== PYM1 – PYM homolog 1, exon junction complex associated factor, Sus scrofa ==

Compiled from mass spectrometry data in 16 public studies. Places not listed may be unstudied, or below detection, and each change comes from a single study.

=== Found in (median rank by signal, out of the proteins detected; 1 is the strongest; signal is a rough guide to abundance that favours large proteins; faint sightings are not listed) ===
- skeletal muscle | no. 350 of 780 (1 study)
- pancreas | no. 1400 of 6500 (2 studies, 1300 to 1500)
- cecum | no. 1500 of 3500 (1 study)
- duodenum | no. 1600 of 3500 (1 study)
- stomach pylorus | no. 1400 of 3000 (1 study)
- pancreatic ductal organoids | no. 2600 of 8300 (1 study)
- distal colon | no. 1800 of 3200 (1 study)
- airway leukocytes | no. 1600 of 2400 (1 study)
- heart left ventricle | no. 1900 of 3500 (1 study)
- granulosa cells | no. 2200 of 4300 (1 study)
- cerebral cortex | no. 2400 of 4600 (1 study)
- lung | no. 2400 of 4600 (1 study)
- longissimus dorsi muscle | no. 2700 of 5100 (1 study)
- liver | no. 3000 of 5600 (1 study)
- endometrium | no. 3100 of 5100 (1 study)
- lung | no. 3900 of 6100 (1 study)
- anterior pituitary cells | no. 4200 of 6400 (1 study)
- pituitary gland | no. 4200 of 6400 (1 study)

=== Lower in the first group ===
- 6 months vs 0 months old, small-body Lijiang pigs, in longissimus dorsi muscle of small-body Lijiang pigs: 2.4-fold (n=3)